Cbl – E3 ubiquitin-protein ligase CBL in Mus musculus [P22682]

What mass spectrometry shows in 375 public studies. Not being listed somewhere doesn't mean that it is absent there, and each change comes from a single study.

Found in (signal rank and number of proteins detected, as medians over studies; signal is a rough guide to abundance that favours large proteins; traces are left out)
• bone marrow neutrophils  no. 560 of 4000 (3 studies, 550 to 1200)
• induced regulatory T cells  no. 550 of 3800 (1 study)
• thymus  no. 840 of 7800 (3 studies, 310 to 940)
• blood myeloid cells  no. 860 of 6000 (1 study)
• lung neutrophils  no. 740 of 4000 (2 studies, 580 to 890)
• bone marrow monocytes  no. 820 of 4100 (1 study)
• activated CD4+ T cells  no. 990 of 4600 (2 studies, 880 to 1100)
• MutuDC cells  no. 1200 of 6400 (1 study)
• lineage-negative bone marrow cells  no. 970 of 4000 (1 study)
• spleen T cells  no. 880 of 3300 (1 study)
• glomeruli  no. 1600 of 9700 (1 study)
• T cells  no. 1300 of 6100 (3 studies, 1000 to 1400)
• neural stem cells  no. 1300 of 6000 (2 studies, 920 to 1700)
• blood progenitor cells  no. 1500 of 8300 (1 study)
• natural killer cells  no. 1200 of 4600 (1 study)
• naive CD4+ T cells  no. 1100 of 3800 (3 studies, 790 to 1900)
• lung adenocarcinoma cells  no. 1300 of 5500 (1 study)
• cytotoxic T cells  no. 1400 of 6600 (5 studies, 1000 to 1700)
• spinal cord macrophages  no. 1700 of 8400 (1 study)
• naive CD8+ T cells  no. 1300 of 4700 (2 studies, 1200 to 1300)
• activated B cells  no. 1700 of 7800 (2 studies, 1600 to 1700)
• Hoxb8-derived neutrophils  no. 1200 of 3900 (1 study)
• Th2 cells  no. 1700 of 7200 (2 studies, 990 to 2400)
• γδT17 cells  no. 1500 of 6100 (1 study)
• BMA3.1A7 cells  no. 1500 of 5500 (1 study)
• AML cells  no. 1500 of 5600 (1 study)
• bone marrow  no. 1600 of 6200 (3 studies, 1500 to 2300)
• femur  no. 1600 of 6200 (1 study)
• CD4+ T cells  no. 1600 of 6100 (9 studies, middle half 1500 to 1700)
• preosteoclasts  no. 1600 of 5600 (1 study)
• pelvis  no. 1700 of 6100 (1 study)
• bone marrow-derived dendritic cells  no. 1200 of 3200 (1 study)
• gonadal white adipocytes  no. 1900 of 7600 (1 study)
• peritoneal macrophages  no. 1800 of 6800 (1 study)
• cultured microglia  no. 1900 of 7000 (1 study)
• forearm bone  no. 1800 of 6400 (1 study)
• CD8+ T cells  no. 1800 of 6500 (14 studies, middle half 1500 to 2000)
• Th17 cells  no. 1500 of 4600 (2 studies, 1400 to 1700)
• immortalized macrophages  no. 1600 of 4900 (1 study)
• immortalized bone marrow-derived macrophages  no. 1500 of 4400 (5 studies, 690 to 3000)
• cancer-associated fibroblasts  no. 1700 of 5500 (1 study)
• bone marrow-derived macrophages  no. 1700 of 5100 (11 studies, middle half 1500 to 1900)
• spermatocytes  no. 2000 of 7000 (1 study)
• anterior presomitic mesoderm  no. 2100 of 7500 (1 study)
• embryo  no. 1900 of 5700 (1 study)
• calvaria  no. 1700 of 4600 (1 study)
• somites  no. 2100 of 7500 (1 study)
• IMG microglial cells  no. 2200 of 7700 (2 studies, 2100 to 2300)
• neocortex  no. 1800 of 5100 (1 study)
• lymph node T cells  no. 2100 of 7000 (1 study)
• round spermatids  no. 2100 of 7000 (1 study)
• kidney glomerulus  no. 2400 of 8800 (1 study)
• spermatogonia  no. 2000 of 5900 (2 studies, 1600 to 2400)
• kidney abscess (Mus musculus with Staphylococcus aureus)  no. 1200 of 2100 (1 study)
• posterior presomitic mesoderm  no. 2200 of 7400 (1 study)
• spleen  no. 2100 of 6600 (11 studies, middle half 2000 to 2400)
• activated splenocytes  no. 1900 of 5000 (1 study)
• podocytes  no. 2300 of 7400 (1 study)
• peritoneal exudate cells  no. 1800 of 4700 (1 study)
• head  no. 2100 of 5800 (1 study)
• lung tumor  no. 2000 of 5500 (1 study)
• bone marrow inflammatory monocytes  no. 2200 of 6700 (1 study)
• pericytes  no. 2000 of 5000 (1 study)
• J774A.1 cells  no. 2200 of 5900 (1 study)
• spinal cord neural stem cells  no. 2100 of 5400 (1 study)
• monocytic MDSCs  no. 1300 of 1900 (1 study)
• alveolar macrophages  no. 1800 of 4000 (1 study)
• lung fibroblasts  no. 2500 of 7100 (1 study)
• RAW264.7 cells  no. 2200 of 5300 (3 studies, 1500 to 2300)
• bone marrow pro/pre-B cells  no. 1900 of 4200 (1 study)
• B cells  no. 2400 of 6800 (2 studies, 1900 to 3000)
• spleen B cells  no. 2300 of 5900 (2 studies, 2200 to 2400)
• CGR8 cells  no. 2300 of 6000 (1 study)
• synovial fluid  no. 1300 of 2000 (1 study)
• T-cell blasts  no. 1900 of 4100 (1 study)
• cortical neurons  no. 2400 of 6200 (4 studies, 1700 to 2500)
• neural progenitor cells  no. 2100 of 4600 (2 studies, 1300 to 2900)
• liver endothelial cells  no. 2000 of 4100 (1 study)
• B16 cells  no. 2300 of 5600 (1 study)
• marginal zone B cells  no. 2200 of 4900 (1 study)
• splenic marginal zone B cells  no. 2200 of 4900 (1 study)
• Ba/F3 cells  no. 2300 of 5300 (2 studies, 2200 to 2300)
• microglia  no. 2500 of 6100 (8 studies, middle half 2100 to 2700)
• hepatoma cells  no. 2900 of 8600 (1 study)
• midbrain  no. 2300 of 5100 (1 study)
• glomerulus  no. 2600 of 6300 (3 studies, 1600 to 4600)
• leukemia stem cells  no. 2500 of 6100 (2 studies, 1300 to 3700)
• thalamus  no. 3000 of 8800 (1 study)
• nucleus accumbens  no. 2400 of 5400 (1 study)
• activated T cells  no. 1600 of 2300 (1 study)
• RAW264.7 cells (Mus musculus with Streptococcus suis)  no. 1800 of 2800 (1 study)
• Hoxb8-derived macrophages  no. 2400 of 5100 (2 studies, 2300 to 2600)
• neuroblastoma tumor  no. 3100 of 8200 (2 studies, 3000 to 3100)
• peritoneal mast cells  no. 2300 of 4700 (1 study)
• gastruloids  no. 2400 of 5000 (1 study)
• embryonic fibroblasts  no. 2800 of 6600 (16 studies, middle half 2300 to 3600)
• LLC cells  no. 2600 of 5500 (1 study)
• pre-B cells  no. 1900 of 3000 (2 studies)
• retina  no. 3000 of 7300 (3 studies, 2100 to 5300)
• fibroblasts  no. 3100 of 7900 (1 study)
• BV-2 cells  no. 2800 of 6200 (3 studies, 2500 to 3600)
• LM3 cells  no. 2700 of 5800 (1 study)
• NIH-3T3 cells  no. 2900 of 6800 (3 studies, 2200 to 3300)
• Hoxb8 progenitor cells  no. 2500 of 4800 (1 study)
• hippocampal neurons  no. 3100 of 7300 (2 studies, 2300 to 4000)
• macrophages  no. 2700 of 5500 (2 studies, 2200 to 3200)
• bEnd.3 cells  no. 2700 of 5300 (2 studies, 2400 to 3100)
• astrocytes  no. 3100 of 6800 (2 studies, 1800 to 4300)
• colon epithelial cells  no. 3100 of 6800 (3 studies, 1600 to 3400)
• lung  no. 3000 of 6300 (14 studies, middle half 2500 to 3400)
• pancreatic islets  no. 3500 of 8400 (3 studies, 3400 to 4000)
• splenic red pulp macrophages  no. 3000 of 6400 (1 study)
• embryo head  no. 3300 of 7400 (1 study)
• pluripotent stem cells  no. 3200 of 7000 (1 study)
• embryonic cerebral cortex  no. 3000 of 6200 (2 studies, 2600 to 3400)
• blastocyst  no. 2700 of 5200 (2 studies, 2500 to 3000)
• ML-1 cells  no. 3200 of 7000 (1 study)
• heart left ventricle  no. 2500 of 4200 (1 study)
• brain endothelial cells  no. 2700 of 4900 (4 studies, 1900 to 3200)
• hippocampus  no. 2800 of 5200 (21 studies, middle half 2600 to 3200)
• visceral adipose tissue  no. 3700 of 8700 (1 study)
• testis  no. 3300 of 7200 (5 studies, 2400 to 5000)
• calvarial osteoblasts  no. 2700 of 4800 (1 study)
• sciatic nerve  no. 2900 of 5500 (4 studies, 2100 to 3400)
• embryonic stem cells  no. 2900 of 5300 (20 studies, middle half 2500 to 3100)
• left atrium  no. 3000 of 5500 (1 study)
• corpus callosum  no. 2900 of 5100 (2 studies, 2800 to 3000)
• dorsal root ganglion  no. 3600 of 7900 (3 studies, 3100 to 4000)
• left ventricle  no. 2900 of 4900 (1 study)
• E0771 cells  no. 3200 of 6000 (1 study)
• primary neurons  no. 3900 of 9200 (1 study)
• spinal cord stem cell cultures  no. 2900 of 4900 (1 study)
• hypothalamus  no. 3400 of 6700 (4 studies, 2800 to 4100)
• brain  no. 3200 of 6000 (23 studies, middle half 2600 to 3800)
• cortical cultures (Mus musculus with Human alphaherpesvirus 1)  no. 2700 of 4100 (1 study)
• B16-F10 cells  no. 3600 of 7400 (1 study)
• subcutaneous adipose tissue  no. 3900 of 8700 (1 study)
• Hepa 1-6 cells  no. 3700 of 7800 (1 study)
• colon  no. 3800 of 8200 (4 studies, 2700 to 4100)
• fetal liver HSPCs  no. 2600 of 3800 (1 study)
• heart  no. 3200 of 5900 (5 studies, 2200 to 4600)
• cerebral cortex  no. 3500 of 6800 (7 studies, 2700 to 4600)
• right ventricle  no. 3000 of 5100 (1 study)
• muscle stem cells  no. 3500 of 6900 (1 study)
• cortex  no. 3500 of 6700 (1 study)
• small intestine  no. 3400 of 6000 (2 studies, 3200 to 3500)
• mIMCD3 cells  no. 3200 of 5400 (1 study)
• mini-oocytes  no. 3400 of 6000 (1 study)
• MH22a cells  no. 3500 of 6300 (1 study)
• nucleus pulposus  no. 2900 of 4300 (1 study)
• subcutaneous white adipose tissue  no. 3400 of 6100 (3 studies, 3200 to 4000)
• CLU177 cells  no. 2800 of 4100 (1 study)
• right atrium  no. 3300 of 5500 (2 studies, 3000 to 3600)
• cortical neurons (Mus musculus with West Nile virus)  no. 3100 of 4800 (1 study)
• prefrontal cortex  no. 3600 of 6300 (2 studies, 3400 to 3800)
• ovary  no. 4000 of 7900 (1 study)
• tenocytes  no. 3600 of 6200 (1 study)
• preCFU-E bone marrow progenitors  no. 3000 of 4400 (1 study)
• intestine  no. 4100 of 7800 (2 studies, 3900 to 4200)
• liver sinusoidal endothelial cells  no. 3700 of 6500 (1 study)
• large intestine  no. 4000 of 7300 (1 study)
• forebrain  no. 4100 of 7600 (1 study)
• Neuro-2a cells  no. 4000 of 7200 (2 studies, 3400 to 4700)
• epididymal white adipose tissue  no. 3800 of 6200 (3 studies, 3000 to 3800)
• kidney  no. 4300 of 8200 (3 studies, 4000 to 5200)
• MEF cells  no. 3400 of 5100 (1 study)
• skin fibroblasts  no. 3500 of 5400 (1 study)
• striatum  no. 3800 of 6100 (6 studies, 2200 to 4500)
• brown adipose tissue  no. 3800 of 6300 (2 studies, 3100 to 4600)
• gonadal adipose tissue  no. 3900 of 6400 (1 study)
• cardiac outflow tract  no. 3800 of 6200 (1 study)
• thoracic aorta  no. 4300 of 7900 (1 study)
• primary myoblasts  no. 3800 of 6000 (1 study)
• proximal colon  no. 3800 of 5900 (1 study)
• cerebellum  no. 4000 of 6300 (2 studies, 3400 to 4500)
• mast cells  no. 4100 of 6600 (1 study)
• distal colon  no. 3900 of 6000 (1 study)
• adipose tissue  no. 4100 of 6500 (1 study)
• liver  no. 4100 of 6600 (15 studies, middle half 3900 to 4800)
• ileum  no. 4000 of 6100 (1 study)
• pancreatic cancer cells  no. 4500 of 7100 (1 study)
• stomach  no. 4700 of 7700 (3 studies, 4300 to 5000)
• hippocampal graft (Homo sapiens with Mus musculus)  no. 4700 of 7600 (1 study)
• intestinal epithelial cells  no. 4600 of 7300 (1 study)
• C2C12 cells  no. 4700 of 7200 (1 study)
• MIN6 cells  no. 5500 of 8300 (1 study)

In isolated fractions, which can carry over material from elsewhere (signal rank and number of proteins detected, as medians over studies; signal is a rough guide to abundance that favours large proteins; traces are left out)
• bone marrow neutrophils, neutrophil extracellular traps  no. 560 of 4600 (1 study)
• bone marrow, cytoplasm  no. 960 of 7300 (1 study)
• bone marrow neutrophils, neutrophil extracellular traps (Mus musculus with SFTS virus)  no. 760 of 4200 (1 study)
• hippocampus, cytosol  no. 1600 of 7800 (1 study)
• bone marrow, membranes  no. 1900 of 8500 (1 study)
• cerebral cortex, cytosol  no. 2000 of 8200 (1 study)
• cerebral cortex, synaptoneurosomes  no. 2600 of 8600 (1 study)

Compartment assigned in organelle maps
• cytoplasm  liver

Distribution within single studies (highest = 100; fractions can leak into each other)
• thymus 100, spleen 8, lung 3
• blastocyst 100, morula 87, 8-cell embryo 76, 4-cell embryo 59, down to late 1-cell embryo 24
• cultured microglia 100, BV-2 cells 26, microglia 24
• bone marrow 100, spleen 72, lung 49, brain 43, down to kidney 19
• paw skin 100, dorsal spinal cord 16, dorsal root ganglion 12, sciatic nerve 12
• fractions of neural stem cells: whole 100, cytosol 81, nucleus 22

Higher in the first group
• TLR9 ligand added vs none, in wild-type B cells stimulated with anti-IgM and anti-CD40, in splenic CD23+ B cells from mice, purified and stimulated in vitro: 1.7× (n=4)
• TLR9 ligand added vs none, in Rock1 knockout B cells stimulated with anti-IgM and anti-CD40, in splenic CD23+ B cells from mice, purified and stimulated in vitro: 1.8× (n=4)
• Beng50 vs untreated, wild-type cells, in cultured mouse cells with wild-type ZNG1: quantified only in WT Beng50 (n=4)
• 48 h of epiblast-like cell induction vs untreated, in mouse embryonic stem cells (E14TG2a) differentiated towards epiblast-like cells: 1.7× (n=4)
• 72 h of epiblast-like cell induction vs untreated, in mouse embryonic stem cells (E14TG2a) differentiated towards epiblast-like cells: 1.5× (n=4)
• epiblast-like cells (48 h differentiation) vs naive embryonic stem cells, both wild type, in epiblast-like cells differentiated for 48 h from mouse J1 embryonic stem cells vs naive mouse J1 embryonic stem cells cultured in 2i/LIF: 1.7× (n=3)
• 48 h vs 0 h, in mouse embryonic stem cell-derived gastruloids: 1.6× (n=3)
• 72 h vs 0 h, in mouse embryonic stem cell-derived gastruloids: 1.5× (n=3)
• day 4 neutrophils vs day 0 progenitors, control cells, in neutrophils differentiated from mouse Hoxb8 cells for 4 days vs mouse Hoxb8 cell-derived progenitors, before differentiation: 3× (n=3)
• LPS (24 h) vs untreated, in wild type cells, in immortalized adult-derived mouse microglial (IMG) cells: 1.5× (n=3)
• ischemia-reperfusion injury vs sham, both on control diet, in kidney of male mice: 1.5× (n=3)
• ischemia-reperfusion injury vs sham, both on methionine-deprived diet, in kidney of male mice: 1.5× (n=3)
• liver-specific Uox knockout vs control, in kidney of mice with hepatocyte-specific Uox deletion and control mice: 1.5× (n=6)
• late 2-cell embryo vs late 1-cell embryo, in mouse oocytes and preimplantation embryos: 2.1× (n=3)
• CCl4 vs olive oil control, in liver of male C57BL/6 mice: 1.4× (n=3)
• hepatocyte-specific Atg7 knockout vs control, in cytoplasmic fraction of livers from 3-month-old C57BL/6 mice: 3.5×
• hepatocyte Atg7 knockout with p62 S351A vs control, in cytoplasmic fraction of livers from 3-month-old C57BL/6 mice: 4×
• Neisseria OMVs (50 µg/mL, 24 h) vs PBS, in mouse macrophages in culture: 1.5× (n=3)
• 4F mini-oocytes (day 21) vs in vivo fully grown oocytes, in oocyte-like cells (mini-oocytes) induced in culture from mouse embryonic stem cells vs fully grown oocytes collected from ovaries of mice: 6.1× (n=3)
• cerulein-induced acute pancreatitis vs sham, in pancreas of mice: 1.6× (n=6)
• Ube2h conditional knockout (Vav1-Cre) vs wild type, in sorted blood reticulocytes of mice: 1.4× (n=3)
• imiquimod with vehicle gel vs vehicle gel only, in back skin of adult mice: 1.6× (n=6)

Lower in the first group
• anti-IgM (40 h) vs naive, in B cells purified from lymph nodes of adult C57BL/6 mice: 1.9× (n=3)
• anti-IgM + anti-CD40 (40 h) vs naive, in B cells purified from lymph nodes of adult C57BL/6 mice: 1.7× (n=3)
• CD3/CD28 stimulation for 48 h vs not stimulated, Foxk1 knockout, in CD8+ T cells from wild-type mice: 1.5× (n=4)
• wild-type C. rodentium-attached cells (6 dpi) vs uninfected, in EpCAM+ colonic epithelial cells sorted from distal colon of C57BL/6 mice: 2.2× (n=3)
• CRM12 C. rodentium-attached cells (6 dpi) vs uninfected, in EpCAM+ colonic epithelial cells sorted from distal colon of C57BL/6 mice: 2.3× (n=3)
• CYLD-deficient vs wild-type, day 3 of reprogramming, in mouse embryonic fibroblasts and early iPSC colonies during reprogramming with Yamanaka factors: 2.7× (n=3)
• CYLD-deficient vs wild-type, day 4 of reprogramming, in mouse embryonic fibroblasts and early iPSC colonies during reprogramming with Yamanaka factors: 2.6× (n=3)
• p62 T352A knock-in vs p62 wild type, both with hepatocyte Atg7 knockout, in cytoplasmic fraction of livers from 3-month-old C57BL/6 mice: 3.9×
• osmotic stress (sucrose 450 mosm/L, 24 h) vs control medium, both mock transfected, in mouse embryonic fibroblast (MEF) cells: 1.7× (n=5)
• E15.5 vs E14, in neocortex lysate of CD-1 mice: 1.6× (n=3)
• P0 vs E17, in neocortex lysate of CD-1 mice: 1.7× (n=3)

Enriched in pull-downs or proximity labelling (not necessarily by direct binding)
• Cbl-OST pull-down vs wild-type untagged control, unstimulated, in Strep-Tactin pull-downs from short-term expanded primary mouse CD4+ T cells: 7700× (n=3)
• Cbl-OST pull-down vs wild-type untagged control, 300 s stimulation, in Strep-Tactin pull-downs from short-term expanded primary mouse CD4+ T cells: 3100× (n=3)
• CD5-OST pull-down vs wild-type control pull-down, anti-CD3 and anti-CD4 stimulation for 30 s, in Strep-Tactin pull-downs from short-term expanded primary CD4+ T cells of mice: quantified only in CD5 30 s (n=3)
• CD5-OST pull-down vs wild-type control pull-down, pervanadate for 300 s, in Strep-Tactin pull-downs from short-term expanded primary CD4+ T cells of mice: quantified only in CD5 pervanadate (n=3)
• Tim-3-OST pull-down vs wild-type control pull-down, pervanadate for 30 s, in Strep-Tactin pull-downs from expanded primary CD4+ T cells of mice: quantified only in Tim-3 30 s (n=3)
• Tim-3-OST pull-down vs wild-type control pull-down, pervanadate for 120 s, in Strep-Tactin pull-downs from expanded primary CD4+ T cells of mice: quantified only in Tim-3 120 s (n=3)
• Tim-3-OST pull-down vs wild-type control pull-down, pervanadate for 300 s, in Strep-Tactin pull-downs from expanded primary CD4+ T cells of mice: quantified only in Tim-3 300 s (n=3)
• Homer1 intrabody-TurboID vs control TurboID, in biotinylated proteins captured from hippocampal CA1 pyramidal neurons of mice: 4.5× (n=4)
• BIN1 isoform 1-TurboID vs cytosolic TurboID proximity labeling, in streptavidin pull-downs of TurboID-biotinylated proteins from hippocampus-cortex of adult C57BL/6J mice expressing TurboID in neurons after 5 days of biotin in drinking water: 2.5× (n=9)
• BIN1 isoform 1-TurboID vs cytosolic TurboID proximity labeling, in streptavidin pull-downs of TurboID-biotinylated proteins from mouse N2a neuroblastoma cells stably expressing TurboID, labelled with 50 µM biotin for 30 min: 4.8× (n=3)
• CD5 pull-down from wild-type vs Cd5-knockout thymocytes, both pervanadate-treated, in anti-CD5 pull-downs from mouse thymocytes: 18× (n=8)

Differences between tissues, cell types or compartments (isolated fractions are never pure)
• isolated brain endothelial cells vs full brain tissue, in Mus musculus: 1.7× higher (n=4)
• BFP-positive vs reporter-negative cells, in FACS-sorted cells from mouse embryonic stem cell-derived gastruloids: 1.6× higher (n=3)
• kidney vs brain, in Mus musculus: 1.7× lower (n=2)
• abscess vs cortex, 4 days post infection, in Mus musculus: quantified only in Abscess 4 dpi (n=3)
• liver vs brain, in Mus musculus: 1.6× lower (n=2)
• lung vs liver, ZT7, in Mus musculus nuclear extract: 2.4× higher (n=3)
• lung vs liver, ZT10, in Mus musculus nuclear extract: 6.8× higher (n=3)
• nucleus vs whole cell input, in mouse neural stem cells: 4.1× lower (n=4)
• nucleus vs cytosol, in mouse neural stem cells: 3.7× lower (n=4)
• TIS vs parental cell lysate, in Mus musculus T-cell blasts: 3.9× higher (n=3)
• exosomes vs parental cell lysate, in Mus musculus T-cell blasts: 2.4× lower (n=3)
• thymus vs spleen, in Mus musculus: 10× higher (n=3)

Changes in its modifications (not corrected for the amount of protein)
• S450 phosphorylation (P22682): 4OHT induction of cRAF-ErT2 (2 h) vs non-induced, both with DMSO, in Erk1-knockout, Erk2-null mouse embryonic stem cells expressing analogue-sensitive Erk2 Q103A and inducible cRAF-ErT2: 1.8× higher (n=3)
• S450 phosphorylation (P22682): 1-NM-PP1 vs DMSO pretreatment, both with 4OHT induction, in Erk1-knockout, Erk2-null mouse embryonic stem cells expressing analogue-sensitive Erk2 Q103A and inducible cRAF-ErT2: 1.7× lower (n=3)
• S450 phosphorylation (P22682): high KCl (56 mM, 5 min) vs low KCl (5.6 mM, 5 min), in cultured hippocampal neurons from mouse embryos (DIV21): 1.7× lower (n=4)
• S667 phosphorylation (P22682): 32 °C vs 37 °C, both in 350 mOsm/l medium, in quiescent primary lung fibroblasts from mice, grown to confluence in culture: 1.8× lower (n=2)
• S692 phosphorylation (P22682): Fgfr2 lacking exon 18 overexpression vs GFP, in mouse NMuMG mammary epithelial cells stably expressing the indicated construct: 1.6× higher (n=4)
• S838 phosphorylation (P22682): TrkC D240A;D242A knock-in vs wild type, in cortex of 4-6 week-old mice: 1.5× higher (n=4)
• Y672 phosphorylation (P22682): TCR stimulation (15 s) vs unstimulated, in short-term expanded primary CD4+ T cells from mouse lymph nodes and spleen: 24× higher (n=3)
• Y672 phosphorylation (P22682): TCR stimulation (30 s) vs unstimulated, in short-term expanded primary CD4+ T cells from mouse lymph nodes and spleen: 12× higher (n=3)
• Y672 phosphorylation (P22682): TCR stimulation (120 s) vs unstimulated, in short-term expanded primary CD4+ T cells from mouse lymph nodes and spleen: 12× higher (n=3)
• Y672 phosphorylation (P22682): TCR stimulation (300 s) vs unstimulated, in short-term expanded primary CD4+ T cells from mouse lymph nodes and spleen: 6.1× higher (n=3)
• Y672 phosphorylation (P22682): TCR stimulation (600 s) vs unstimulated, in short-term expanded primary CD4+ T cells from mouse lymph nodes and spleen: 5.9× higher (n=3)
• Y672 phosphorylation (P22682): N4 peptide-MHC-I tetramer (30 s) vs unstimulated, in short-term expanded OT-I CD8+ T cells from mouse lymph nodes and spleens, cultured with anti-CD3/anti-CD28 and IL-2: 5.8× higher (n=3)
• Y672 phosphorylation (P22682): N4 peptide-MHC-I tetramer (600 s) vs unstimulated, in short-term expanded OT-I CD8+ T cells from mouse lymph nodes and spleens, cultured with anti-CD3/anti-CD28 and IL-2: 2.8× higher (n=3)
• Y672 phosphotyrosine (P22682): Fgfr2 lacking exon 18 vs full-length Fgfr2, in mouse NMuMG mammary epithelial cells stably expressing the indicated construct: 1.7× lower (n=3)
• Y698 phosphorylation (P22682): N4 peptide-MHC-I tetramer (30 s) vs unstimulated, in short-term expanded OT-I CD8+ T cells from mouse lymph nodes and spleens, cultured with anti-CD3/anti-CD28 and IL-2: 4.7× higher (n=3)